**Proteins released by direct trypsin digestion of pig maxillary alveolar bone after 2-propanol prewash (1 to 214 of 429)**

Alveolar bone from the upper jaw of domestic pigs was cut into small pieces, prewashed in 2-propanol and digested with trypsin directly, without first removing the mineral or reducing disulfide bonds. The released peptides were analysed by LC-MS/MS. The approach captures the proteins that trypsin can reach in the mineralized tissue, so it gives a partial view of the bone proteome.

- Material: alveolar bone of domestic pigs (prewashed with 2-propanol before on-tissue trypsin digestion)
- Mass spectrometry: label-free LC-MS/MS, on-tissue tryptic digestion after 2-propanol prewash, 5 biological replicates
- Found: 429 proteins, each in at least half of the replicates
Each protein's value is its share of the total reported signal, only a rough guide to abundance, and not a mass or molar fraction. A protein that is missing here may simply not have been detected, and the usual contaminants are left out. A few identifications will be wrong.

- XP_020922812.1 (collagen alpha-1(I) chain isoform X1); 21%
- NP_001230584.1 (collagen alpha-2(I) chain precursor); 11%
- XP_020942626.1 (hemoglobin subunit alpha-like); 8.5%
- HBB (Hemoglobin subunit beta); 4.9%
- VIM (Vimentin); 3.9%
- XP_020931400.1 (collagen alpha-3(VI) chain); 2.5%
- ACTB (Actin, cytoplasmic 1); 1.9%
- XP_013848274.2 (collagen alpha-1(XII) chain isoform X2); 1.8%
- ALB (Albumin); 1.7%
- NP_001231061.1 (serpin H1 precursor); 1.5%
- P62802 (Histone H4); 1.5%
- XP_005654459.1 (elongation factor 1-alpha 1 isoform X1); 1.4%
- XP_020921924.1 (pigment epithelium-derived factor isoform X1); 1.2%
- XP_020944105.1 (prelamin-A/C isoform X1); 1.2%
- NP_001230226.1 (collagen alpha-1(III) chain precursor); 1%
- ANXA2 (Annexin A2); 1%
- NP_001230268.1 (lumican precursor); 0.88%
- XP_013849669.2 (neuroblast differentiation-associated protein AHNAK); 0.84%
- GAPDH (Glyceraldehyde-3-phosphate dehydrogenase); 0.82%
- XP_020948035.1 (alpha-2-macroglobulin isoform X2); 0.71%
- XP_020947197.1 (myosin-9); 0.7%
- XP_020936397.1 (filamin-A isoform X10); 0.7%
- XP_020926755.1 (collagen alpha-1(VI) chain); 0.51%
- NP_001231560.1 (cytoskeleton-associated protein 4); 0.5%
- XP_020954784.1 (pyruvate kinase PKM isoform X8); 0.47%
- XP_020919318.1 (tenascin-N isoform X1); 0.47%
- NP_001230836.1 (heat shock cognate 71 kDa protein); 0.47%
- SPP1 (Osteopontin); 0.45%
- DCN (Decorin); 0.44%
- XP_003135523.1 (biglycan isoform X2); 0.44%
- XP_005652426.1 (alpha-2-HS-glycoprotein); 0.43%
- NP_001231042.1 (fibrinogen beta chain precursor); 0.43%
- XP_001927830.4 (78 kDa glucose-regulated protein isoform X2); 0.43%
- NP_001231453.1 (fibrinogen gamma chain precursor); 0.42%
- APOA1 (Apolipoprotein A-I); 0.42%
- XP_005662305.1 (asporin isoform X1); 0.41%
- XP_020955331.1 (serpin A3-8); 0.4%
- NP_001231582.1 (serotransferrin precursor); 0.37%
- XP_020946029.1 (plectin isoform X7); 0.34%
- XP_020922086.1 (protein disulfide-isomerase); 0.34%
- XP_003133690.2 (fibronectin); 0.33%
- XP_001929445.4 (ATP synthase subunit beta, mitochondrial); 0.33%
- ATP5F1A (ATP synthase F(1) complex subunit alpha, mitochondrial); 0.32%
- XP_003129266.2 (annexin A5); 0.31%
- XP_020933696.1 (ribosome-binding protein 1 isoform X2); 0.28%
- XP_020957143.1 (fibrinogen alpha chain isoform X2); 0.27%
- XP_020930925.1 (vigilin); 0.26%
- XP_003355931.2 (alpha-actinin-4 isoform X3); 0.25%
- XP_003354050.1 (elongation factor 2 isoform X1); 0.23%
- XP_020938158.1 (collagen alpha-2(VI) chain); 0.23%
- TUBB (Tubulin beta chain); 0.22%
- XP_020950938.1 (alpha-enolase isoform X1); 0.21%
- XP_020921358.1 (talin-1 isoform X5); 0.2%
- ITIH1 (Inter-alpha-trypsin inhibitor heavy chain H1); 0.2%
- SLC25A6 (ADP/ATP translocase 3); 0.19%
- C3 (Complement C3); 0.19%
- NP_998993.1 (IgG heavy chain precursor); 0.18%
- XP_005672670.3 (annexin A6); 0.17%
- NP_001231795.1 (60S acidic ribosomal protein P2); 0.17%
- XP_020921708.1 (clathrin heavy chain 1 isoform X3); 0.17%
- XP_005668942.1 (chondroadherin); 0.17%
- XP_003354522.1 (procollagen C-endopeptidase enhancer 1); 0.17%
- XP_020957430.1 (matrix extracellular phosphoglycoprotein); 0.16%
- HSP90B1 (Endoplasmin); 0.16%
- XP_005663495.1 (protein S100-A10 isoform X1); 0.16%
- XP_005659919.2 (60S ribosomal protein L4); 0.16%
- XP_020926795.1 (60S ribosomal protein L7a); 0.15%
- NP_001182041.1 (protein disulfide-isomerase A3 precursor); 0.15%
- XP_013854105.1 (reticulocalbin-3); 0.14%
- XP_020943663.1 (fructose-bisphosphate aldolase A isoform X4); 0.14%
- LDHB (L-lactate dehydrogenase B chain); 0.14%
- XP_001925971.4 (plastin-3); 0.14%
- XP_020955494.1 (histone H1.5); 0.14%
- NP_001231403.1 (peroxiredoxin-2); 0.13%
- XP_020944416.1 (14-3-3 protein zeta/delta isoform X1); 0.13%
- XP_001927831.1 (dihydropyrimidinase-related protein 2 isoform X3); 0.13%
- RPSA (Small ribosomal subunit protein uS2); 0.13%
- HMGB1 (High mobility group protein B1); 0.13%
- XP_003130153.1 (fibromodulin); 0.12%
- ITIH2 (Inter-alpha-trypsin inhibitor heavy chain H2); 0.12%
- XP_020940443.1 (transforming growth factor-beta-induced protein ig-h3); 0.12%
- NP_001230248.1 (immunoglobulin lambda-like polypeptide 5 precursor); 0.12%
- PGK1 (Phosphoglycerate kinase 1); 0.12%
- XP_003125211.1 (calmodulin); 0.12%
- CFL1 (Cofilin-1); 0.12%
- XP_020945244.1 (transgelin-2); 0.11%
- XP_003126085.1 (histone H1.0); 0.11%
- XP_001928742.1 (coatomer subunit alpha isoform X2); 0.11%
- XP_020948034.1 (pregnancy zone protein); 0.11%
- XP_020934317.1 (histone H2A.V); 0.11%
- RPN1 (Dolichyl-diphosphooligosaccharide--protein glycosyltransferase subunit 1); 0.11%
- NP_001231345.1 (profilin-1); 0.1%
- NP_001229990.1 (alpha-actinin-1); 0.1%
- XP_005655354.1 (60S ribosomal protein L8); 0.1%
- XP_003126030.2 (NADH-cytochrome b5 reductase 3-like); 0.1%
- SERPINA1 (Alpha-1-antitrypsin); 0.1%
- NP_001001867.1 (galectin-1); 0.1%
- XP_020919690.1 (heterogeneous nuclear ribonucleoprotein K isoform X4); 0.1%
- VDAC1 (Non-selective voltage-gated ion channel VDAC1); 0.098%
- RPS3 (Small ribosomal subunit protein uS3); 0.097%
- XP_020930797.1 (heterogeneous nuclear ribonucleoprotein A3 isoform X5); 0.097%
- XP_020957516.1 (protein transport protein Sec31A isoform X26); 0.095%
- VDAC2 (Non-selective voltage-gated ion channel VDAC2); 0.094%
- XP_020930354.1 (collagen alpha-2(V) chain isoform X1); 0.094%
- NP_001230736.1 (peptidyl-prolyl cis-trans isomerase FKBP10 precursor); 0.093%
- RPL14 (Large ribosomal subunit protein eL14); 0.091%
- XP_020924121.1 (60S ribosomal protein L15 isoform X1); 0.089%
- XP_020938805.1 (tenascin isoform X8); 0.089%
- XP_020923522.1 (myosin-10); 0.089%
- NP_001107756.1 (60S ribosomal protein L5); 0.088%
- F2 (Prothrombin); 0.086%
- NP_001230274.1 (60S ribosomal protein L13); 0.085%
- NP_001026962.1 (histone H1.3-like protein); 0.084%
- PPIA (Peptidyl-prolyl cis-trans isomerase A); 0.084%
- XP_020955819.1 (thioredoxin domain-containing protein 5); 0.083%
- ANXA1 (Annexin A1); 0.082%
- XP_020924726.1 (filamin-B isoform X7); 0.082%
- XP_020934833.1 (caldesmon isoform X10); 0.08%
- XP_020951152.1 (basement membrane-specific heparan sulfate proteoglycan core protein isoform X14); 0.079%
- MYL6 (Myosin light polypeptide 6); 0.077%
- XP_020941477.1 (mimecan isoform X1); 0.077%
- XP_020923211.1 (14-3-3 protein epsilon isoform X2); 0.076%
- XP_020954569.1 (ras GTPase-activating-like protein IQGAP1); 0.076%
- HSP90AA1 (Heat shock protein HSP 90-alpha); 0.076%
- XP_020950359.1 (60S ribosomal protein L18); 0.075%
- XP_020954091.1 (histone H2A type 1-C); 0.075%
- RPLP0 (Large ribosomal subunit protein uL10); 0.075%
- NP_001231758.1 (40S ribosomal protein S13); 0.075%
- XP_003357366.1 (coatomer subunit delta); 0.075%
- XP_020925076.1 (coatomer subunit gamma-1); 0.074%
- TPM4 (Tropomyosin alpha-4 chain); 0.073%
- XP_020952403.1 (peroxiredoxin-1); 0.073%
- XP_003124114.4 (dihydropyrimidinase-related protein 3); 0.071%
- ATP1A1 (Sodium/potassium-transporting ATPase subunit alpha-1); 0.071%
- NP_001182048.1 (protein disulfide-isomerase A6 precursor); 0.07%
- XP_005666120.1 (heat shock protein HSP 90-beta isoform X1); 0.069%
- XP_003134934.1 (adipocyte enhancer-binding protein 1); 0.069%
- XP_020937243.1 (cytoplasmic dynein 1 heavy chain 1); 0.068%
- APOE (Apolipoprotein E); 0.068%
- LDHA (L-lactate dehydrogenase A chain); 0.068%
- XP_020942455.1 (40S ribosomal protein S2); 0.068%
- XP_005660855.3 (elongation factor 1-gamma); 0.067%
- APOC3 (Apolipoprotein C-III); 0.066%
- NP_001231880.1 (leucine-rich repeat-containing protein 59); 0.066%
- XP_020953511.1 (60S ribosomal protein L10a isoform X1); 0.066%
- GDI2 (Rab GDP dissociation inhibitor beta); 0.064%
- XP_020926259.1 (microtubule-associated protein 4 isoform X32); 0.064%
- XP_020934292.1 (staphylococcal nuclease domain-containing protein 1); 0.064%
- RPS16 (Small ribosomal subunit protein uS9); 0.063%
- RPL6 (Large ribosomal subunit protein eL6); 0.062%
- XP_020922347.1 (60S ribosomal protein L38); 0.062%
- MSN (Moesin); 0.062%
- MYL9 (Myosin regulatory light polypeptide 9); 0.061%
- RPS21 (Small ribosomal subunit protein eS21); 0.061%
- XP_003123930.2 (lamin-B1); 0.061%
- XP_020925190.1 (coatomer subunit beta); 0.06%
- XP_005671109.1 (prolyl 4-hydroxylase subunit alpha-1 isoform X1); 0.06%
- XP_020921673.1 (eukaryotic initiation factor 4A-I isoform X1); 0.059%
- XP_020946119.1 (elongation factor 1-delta isoform X2); 0.059%
- CLU (Clusterin); 0.058%
- XP_003121938.1 (40S ribosomal protein S6 isoform X1); 0.058%
- MDH1 (Malate dehydrogenase, cytoplasmic); 0.057%
- NP_001131091.1 (40S ribosomal protein S3a); 0.057%
- EEF1B (Elongation factor 1-beta); 0.057%
- XP_005661592.2 (versican core protein isoform X2); 0.056%
- XP_020933514.1 (60S ribosomal protein L17 isoform X1); 0.056%
- RPL11 (Large ribosomal subunit protein uL5); 0.056%
- XP_003124829.1 (osteomodulin); 0.056%
- NP_001072131.1 (protein DJ-1); 0.055%
- VCL (Vinculin); 0.055%
- NP_001254763.1 (protein disulfide-isomerase A4 precursor); 0.055%
- NP_999539.2 (myosin light chain 1/3, skeletal muscle isoform); 0.055%
- XP_003128108.1 (40S ribosomal protein S8); 0.054%
- GANAB (Neutral alpha-glucosidase AB); 0.054%
- COPB1 (Coatomer subunit beta); 0.053%
- XP_005660499.1 (60S ribosomal protein L12); 0.053%
- RPS18 (Small ribosomal subunit protein uS13); 0.053%
- RACK1 (Small ribosomal subunit protein RACK1); 0.052%
- XP_005663912.1 (heterogeneous nuclear ribonucleoprotein A1 isoform X2); 0.052%
- XP_005673018.1 (14-3-3 protein beta/alpha); 0.052%
- RPS20 (Small ribosomal subunit protein uS10); 0.052%
- XP_020928360.1 (GTP-binding nuclear protein Ran); 0.051%
- XP_003132938.1 (phosphatidylethanolamine-binding protein 1 isoform X1); 0.051%
- PTBP1 (Polypyrimidine tract-binding protein 1); 0.051%
- CALR (Calreticulin); 0.051%
- XP_005674066.1 (translocon-associated protein subunit delta isoform X2); 0.051%
- XP_020945682.1 (olfactomedin-like protein 3 isoform X2); 0.05%
- RPN2 (Dolichyl-diphosphooligosaccharide--protein glycosyltransferase subunit 2); 0.049%
- XP_020956671.1 (WD repeat-containing protein 1); 0.049%
- ACAN (Aggrecan core protein); 0.049%
- XP_020922642.1 (polymerase I and transcript release factor); 0.049%
- XP_020954088.1 (histone H1.1); 0.049%
- ACO2 (Aconitate hydratase, mitochondrial); 0.049%
- NP_001191212.1 (40S ribosomal protein S4, X isoform); 0.048%
- XP_005667428.1 (transgelin isoform X2); 0.048%
- NP_001121964.1 (cellular retinoic acid-binding protein 1); 0.048%
- XP_020921390.1 (BTB/POZ domain-containing protein KCTD12); 0.048%
- XP_020924178.1 (inter-alpha-trypsin inhibitor heavy chain H4 isoform X11); 0.048%
- CFB (Complement factor B); 0.048%
- SPARC (SPARC); 0.048%
- XP_005668813.2 (band 3 anion transport protein isoform X1); 0.048%
- XP_001926746.1 (transmembrane emp24 domain-containing protein 10); 0.047%
- XP_003355965.1 (flavin reductase (NADPH)); 0.047%
- XP_020943972.1 (band 4.1-like protein 2 isoform X23); 0.047%
- XP_003129968.1 (40S ribosomal protein S25); 0.046%
- XP_020936016.1 (ubiquitin-like modifier-activating enzyme 1); 0.046%
- XP_020934043.1 (core histone macro-H2A.1 isoform X4); 0.046%
- TPI1 (Triosephosphate isomerase); 0.046%
- XP_020934422.1 (heterogeneous nuclear ribonucleoprotein M isoform X11); 0.046%
- XP_020949539.1 (peptidyl-prolyl cis-trans isomerase B); 0.045%
- AKR1A1 (Aldo-keto reductase family 1 member A1); 0.044%
- NP_001106688.1 (60S ribosomal protein L7); 0.044%
- XP_020942213.1 (40S ribosomal protein S15a isoform X2); 0.044%
- TMSB10 (Thymosin beta-10); 0.043%

The alpha-1 and alpha-2 chains of type I collagen head the list, followed by blood proteins such as hemoglobin, albumin and fibrinogen, which reflect the blood and marrow held within alveolar bone. Non-collagenous matrix components include osteopontin and the proteoglycans decorin, biglycan, lumican and asporin, along with the collagen chaperone serpin H1.